Saccharomyces cerevisiae UBC4 Ubiquitin-conjugating enzyme E2 4 [P15731]

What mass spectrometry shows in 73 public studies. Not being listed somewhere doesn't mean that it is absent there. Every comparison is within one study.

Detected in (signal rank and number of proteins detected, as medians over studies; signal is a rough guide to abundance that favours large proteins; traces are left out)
cultured cells | no. 680 of 3100 (66 studies, middle half 450 to 1100)
colonies | no. 620 of 2500 (1 study)
meiotic cells | no. 1500 of 2600 (1 study)

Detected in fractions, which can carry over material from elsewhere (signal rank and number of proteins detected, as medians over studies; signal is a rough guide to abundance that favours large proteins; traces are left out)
cultured cells, nucleus | no. 130 of 3300 (1 study)
cultured cells, cytosol | no. 240 of 2600 (1 study)
cultured cells, 24,000 g pellet | no. 550 of 3400 (1 study)
cultured cells, soluble fraction | no. 500 of 2700 (2 studies, 470 to 540)
cultured cells, 12,000 g pellet | no. 600 of 3600 (1 study)
cultured cells, 6,000 g pellet | no. 720 of 4000 (1 study)
cultured cells, 1,000 g pellet | no. 730 of 3900 (1 study)
cultured cells, 3,000 g pellet | no. 900 of 3900 (1 study)

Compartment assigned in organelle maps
cytosol | yeast cells

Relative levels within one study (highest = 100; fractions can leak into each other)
fractions of cultured cells: carbonate-washed membranes 100, whole 53, ER membranes, Rtn1 immunoisolation 43, crude membranes 42
fractions of cultured cells: cytosol 100, 12,000 g pellet 30, 24,000 g pellet 29, 1,000 g pellet 28, down to 78,000 g pellet 7

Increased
41°C for 4 h vs 25°C, in wild-type — Saccharomyces cerevisiae BY4741 cells grown in YPD — 8.5-fold (n=3)
tif51A-3 eIF5A mutant vs wild-type, both at 25°C — Saccharomyces cerevisiae BY4741 cells grown in YPD — 2.8-fold (n=3)
desiccated and rehydrated soluble fraction vs total lysate — clarified lysate of Saccharomyces cerevisiae BY4742 cells from log-phase culture — 1.6-fold (n=3)

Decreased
42 °C for 60 min vs 25 °C, wild type — Saccharomyces cerevisiae cells — 1.6-fold (n=3)
ubc4 deletion vs wild type — exponentially growing Saccharomyces cerevisiae W303 cells in YEPD medium at 25 °C — 5.1-fold (n=3)
ethanol vs glucose as carbon source, wild type — Saccharomyces cerevisiae cells — 2.2-fold (n=4)
oleate vs glucose as carbon source — whole cells of Saccharomyces cerevisiae strain BY4741 — 1.9-fold (n=4)
prior heat shock vs no heat shock, 1 h glucose starvation — haploid Saccharomyces cerevisiae cells grown in SCD medium — 1.7-fold (n=4)

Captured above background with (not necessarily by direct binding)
ALFA-tagged Lcb1 lacking transmembrane helix 1 pull-down vs untagged control pull-down — anti-ALFA pull-downs from Saccharomyces cerevisiae cells — quantified only in Lcb1 ΔTM1 (n=3)